== Fjoh_4869 – Aldehyde dehydrogenase, Flavobacterium johnsoniae [A5FA99] ==

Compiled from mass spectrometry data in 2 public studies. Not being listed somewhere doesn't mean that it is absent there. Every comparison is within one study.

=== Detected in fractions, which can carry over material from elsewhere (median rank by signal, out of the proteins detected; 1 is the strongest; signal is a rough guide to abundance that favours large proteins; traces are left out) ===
• cultured cells, outer membrane — rank 220 of 1800 (1 study)
• cultured cells, soluble fraction — rank 410 of 2400 (1 study)
• cultured cells, culture medium — rank 360 of 1200 (1 study)